Ppfibp2, Liprin-beta-2 in Mus musculus

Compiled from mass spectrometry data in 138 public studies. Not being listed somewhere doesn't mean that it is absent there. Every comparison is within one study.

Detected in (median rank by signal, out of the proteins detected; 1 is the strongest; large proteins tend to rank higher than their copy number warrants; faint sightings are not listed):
mini-oocytes  #1600 of 6000 (1 study)
full-grown oocytes  #1100 of 3200 (2 studies, 1100 to 1200)
preosteoclasts  #1700 of 5600 (1 study)
hepatocytes  #1800 of 6600 (3 studies, 1100 to 3100)
B cells  #2000 of 7500 (1 study)
glomeruli  #2400 of 9700 (1 study)
MutuDC cells  #2000 of 6400 (1 study)
spermatogonia  #2200 of 7300 (1 study)
kidney glomerulus  #2500 of 8800 (1 study)
primary hepatocytes  #1900 of 4900 (2 studies, 1600 to 2200)
small intestine epithelium  #1900 of 4900 (1 study)
1-cell embryo  #1400 of 2500 (1 study)
blastocyst  #1900 of 4300 (4 studies, 1300 to 2800)
8-cell embryo  #1500 of 2400 (1 study)
large intestine  #2600 of 7300 (1 study)
splenic red pulp macrophages  #2500 of 6400 (1 study)
peritoneal mast cells  #2200 of 4700 (1 study)
stomach  #2900 of 7400 (2 studies, 1700 to 4100)
oocytes  #2000 of 3600 (4 studies, 1000 to 3300)
heart  #2700 of 6000 (2 studies, 1100 to 4300)
CGR8 cells  #2800 of 6000 (1 study)
mast cells  #2900 of 6600 (1 study)
colon epithelial cells  #3000 of 7300 (2 studies, 2100 to 4000)
liver  #2800 of 5600 (46 studies, middle half 2400 to 3200)
morula  #2500 of 4300 (2 studies, 1700 to 3400)
lung  #3400 of 7400 (6 studies, 2100 to 4900)
macrophages  #3000 of 5500 (2 studies, 2500 to 3400)
fetal liver HSPCs  #2500 of 3800 (1 study)
brain endothelial cells  #3100 of 5800 (2 studies, 2900 to 3300)
submandibular gland  #2500 of 3600 (1 study)
small intestine  #3200 of 6000 (2 studies, 1600 to 4800)
MII oocytes  #2500 of 3800 (2 studies, 1400 to 3600)
kidney  #3700 of 7900 (3 studies, 3200 to 4000)
gastric epithelial cells  #2900 of 4400 (1 study)
Neuro-2a cells  #3800 of 7200 (2 studies)
intestinal organoids  #3100 of 4600 (1 study)
paw skin  #3800 of 6900 (2 studies, 3700 to 3900)
embryonic stem cells  #3800 of 6600 (2 studies, 2400 to 5300)
bone marrow  #4100 of 7600 (2 studies, 2700 to 5500)
bone marrow-derived macrophages  #3800 of 6200 (6 studies, 990 to 4400)
NIH-3T3 cells  #3600 of 5700 (1 study)
testis  #4600 of 8600 (3 studies, 3200 to 5800)
B16 cells  #3700 of 5600 (1 study)
microglia  #3800 of 6000 (3 studies, 1700 to 5300)
embryo head  #4300 of 7400 (1 study)
brain  #4900 of 9400 (3 studies, 4700 to 6100)
intestine  #4500 of 8000 (1 study)
left atrium  #3800 of 5500 (1 study)
diaphragm  #4000 of 6100 (1 study)
colon  #5100 of 9400 (2 studies, 4300 to 5800)
spleen  #4700 of 8200 (6 studies, 2000 to 5400)
B16-F10 cells  #4500 of 7400 (1 study)
gonadal adipose tissue  #4400 of 6400 (1 study)
bone marrow inflammatory monocytes  #4600 of 6700 (1 study)
jejunum  #4900 of 7600 (2 studies, 3600 to 6200)
spinal cord macrophages  #5200 of 8400 (1 study)
cultured microglia  #4700 of 7000 (1 study)
gonadal white adipocytes  #5200 of 7600 (1 study)
activated B cells  #5300 of 7800 (2 studies, 4900 to 5700)

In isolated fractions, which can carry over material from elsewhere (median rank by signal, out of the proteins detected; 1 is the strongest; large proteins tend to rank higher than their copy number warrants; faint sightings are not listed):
liver, cytoplasm  #1700 of 6600 (1 study)

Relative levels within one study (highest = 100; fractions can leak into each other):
blastocyst 100, morula 56, 8-cell embryo 41, late 1-cell embryo 39, down to 4-cell embryo 26
liver 100, kidney 57, brain 45
stomach 100, small intestine 99, lung 75, spleen 72, down to brain 24
septum 100, striatum 63, tectum 60, cerebellum 54, down to frontal cortex 36

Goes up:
splenic follicular B cells from mice, sorted and activated in culture with anti-IgM and IL-4 for 24 h; Myc knockout vs control: 1.7x (n=3)
splenic CD23+ B cells from mice, purified and stimulated in vitro; TLR9 ligand added vs none, in wild-type B cells stimulated with anti-IgM and anti-CD40: 1.3x (n=4)
splenic CD23+ B cells from mice, purified and stimulated in vitro; TLR9 ligand added vs none, in Rock1 knockout B cells stimulated with anti-IgM and anti-CD40: 1.5x (n=4)
B cells purified from lymph nodes of adult C57BL/6 mice; anti-CD40 (40 h) vs naive: 3.3x (n=3)
B cells purified from lymph nodes of adult C57BL/6 mice; anti-CD40 + IL-4 (40 h) vs naive: 2.4x (n=3)
B cells purified from lymph nodes of adult C57BL/6 mice; anti-IgM (40 h) vs naive: 3.7x (n=3)
B cells purified from lymph nodes of adult C57BL/6 mice; anti-IgM + anti-CD40 (40 h) vs naive: 2.8x (n=3); this study has 2 more such comparisons
bone marrow-derived macrophages differentiated in vitro with M-CSF from C57BL/6J mice; LPS (10 ng/ml, 24 h) vs untreated: 1.7x (n=4)
brown adipose tissue of adult mice; germline Ucp1 knockout vs wild type: 1.3x (n=8)
mouse embryonic stem cells (E14TG2a) differentiated towards epiblast-like cells; 24 h of epiblast-like cell induction vs untreated: 1.8x (n=4)
medium conditioned for 24 h by gonadal white adipose tissue adipocytes from high-fat-diet-fed mice; medium from Atg7 knockout adipocytes vs medium from wild type adipocytes, both on high-fat diet: 2.2x (n=4)
cultured mouse keratinocytes co-cultured with dermal fibroblasts; Foxn1 overexpression vs GFP control, both in normoxia: 2x
cultured mouse keratinocytes co-cultured with dermal fibroblasts; Foxn1 overexpression vs GFP control, both in hypoxia: 2x
cytoplasmic fraction of livers from 3-month-old C57BL/6 mice; hepatocyte-specific Atg7 knockout vs control: 1.9x
mouse macrophages in culture; Neisseria OMVs (50 µg/mL, 24 h) vs PBS: 2x (n=3)
macrophages differentiated in culture from mouse Hoxb8 progenitors with M-CSF; LPS (100 ng/ml, 24 h) vs untrained: 2.2x (n=4)
macrophages differentiated in culture from mouse Hoxb8 progenitors with M-CSF; poly(I:C) (10 µg/ml, 24 h) vs untrained: 1.6x (n=4)
cultured primary mouse mast cells; IgE and IL-33 vs untreated: 5.7x (n=4)
cultured primary mouse mast cells; IL-4 and IL-33 vs untreated: 4x (n=4)
cultured primary mouse mast cells; IgE, IL-4 and IL-33 vs untreated: 3.3x (n=4)
MutuDC dendritic cell line from mouse; CpG vs mock: 3.7x (n=3)
oocytes isolated from mouse ovaries; postnatal day 15 vs day 10: 2.1x (n=6)
sorted male germ cells from mouse testis; round spermatids vs late diplotene spermatocytes: 3.5x (n=3)
testes of adult mice; Mov10l1 conditional knockout vs littermate control: 1.6x (n=5)

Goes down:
single pre-implantation mouse embryos; FOXO inhibitor vs none, both under mTOR inhibitor for 2 days: 1.6x (n=5)
single pre-implantation mouse embryos; FOXO inhibitor vs none, both with L-carnitine under mTOR inhibitor for 2 days: 1.7x (n=4)
single pre-implantation mouse embryos; FOXO inhibitor vs none, both with L-carnitine under mTOR inhibitor for 5 days: 1.8x (n=5)
bone marrow-derived macrophages differentiated in vitro with M-CSF from C57BL/6J mice; LPS plus dexamethasone vs LPS alone (24 h): 1.9x (n=4)
decellularized extracellular matrix of colon from mice; DSS colitis day 80 vs healthy: 2.3x (n=5)
46C mouse embryonic stem cells; 2i + LIF medium vs serum + LIF medium: 2.1x (n=2)
hearts of mice; Rbm20-R636Q homozygous (DCM) vs wild type, both given PBS: 1.3x (n=4)
immortalized bone-marrow-derived macrophages from mice; extracellular Kdo2-lipid A (1 ng/mL, 24 h) vs untreated: 2.1x (n=3)
allograft tumors of mouse melanoma cells grown in C57BL/6 mice; Ndufs4 knockout vs non-targeting control: 1.4x (n=4)
oocyte-like cells (mini-oocytes) induced in culture from mouse embryonic stem cells vs fully grown oocytes collected from ovaries of mice; 4F mini-oocytes (day 21) vs in vivo fully grown oocytes: 1.5x (n=3)
oocyte-like cells (mini-oocytes) induced in culture from mouse embryonic stem cells vs fully grown oocytes collected from ovaries of mice; 8F mini-oocytes (day 21) vs in vivo fully grown oocytes: 1.7x (n=3)
oocytes isolated from mouse ovaries; postnatal day 5 vs day 2: 2.8x (n=6)
primary hepatocytes isolated from liver of adult male C57BL/6NTac mice and 2D-cultured vs liver of adult male C57BL/6NTac mice; 24 h 2D culture of primary hepatocytes vs whole liver: 1.8x (n=8)
sorted male germ cells from mouse testis; early diplotene vs late pachytene spermatocytes: 1.7x (n=3)

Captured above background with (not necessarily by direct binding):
anti-KLF5 and control IgG immunoprecipitations from mouse E14 embryonic stem cells; KLF5 antibody pull-down vs IgG control: quantified only in ESC KLF5 (n=3)
chromatin immunoprecipitates from formaldehyde-crosslinked liver of C57BL/6N mice; BMAL1 pull-down vs IgG control, ZT7: 25x (n=4)
anti-BMAL1, anti-CLOCK and control IgG chromatin pull-downs from crosslinked nuclear extracts of lung of adult C57BL/6N mice; BMAL1 pull-down vs control IgG: quantified only in Lung BMAL1 (n=4)
anti-FLAG pull-downs from cultured mouse primary neurons; FLAG-Egr1-uORF pull-down vs NIF control pull-down, with 1 h cLTP: quantified only in uORF cLTP (n=3)
anti-KLF5 and control IgG immunoprecipitations from mouse trophoblast stem cells; KLF5 antibody pull-down vs IgG control: quantified only in TSC KLF5 (n=3)

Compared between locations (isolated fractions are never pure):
Mus musculus; dorsal spinal cord vs dorsal root ganglia: 3.3x higher (n=6)
Mus musculus nuclear extract; kidney vs liver, ZT4: 2.1x lower (n=3)
Mus musculus nuclear extract; kidney vs liver, ZT7: 2.6x lower (n=3)
Mus musculus nuclear extract; kidney vs liver, ZT10: 2.4x lower (n=3)
Mus musculus; liver vs brain: 2.2x higher (n=2)
Mus musculus nuclear extract; lung vs liver, ZT7: 1.8x lower (n=3)
Mus musculus; sorted mast cells vs total peritoneal exudate cells: 7.3x higher (n=6)

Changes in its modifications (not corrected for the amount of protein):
S357 phosphorylation (O35711): quiescent primary lung fibroblasts from mice, grown to confluence in culture; 32 °C vs 37 °C, both in 350 mOsm/l medium: 1.8x higher (n=2)
S362 phosphorylation (O35711): mouse embryonic stem cells (E14TG2a) differentiated towards epiblast-like cells; 72 h of epiblast-like cell induction vs untreated: 2.9x lower (n=4)
S386 phosphorylation (O35711): quiescent primary lung fibroblasts from mice, grown to confluence in culture; 32 °C vs 37 °C, both in 350 mOsm/l medium: 1.6x higher (n=2)
S405 phosphorylation (O35711): liver of mice; high-fat diet (vehicle) vs chow diet, both with insulin challenge: 2.1x lower (n=7)
Y421 phosphotyrosine (O35711): mouse NMuMG mammary epithelial cells stably expressing the indicated construct; Fgfr2 lacking exon 18 vs full-length Fgfr2: 2.6x higher (n=3)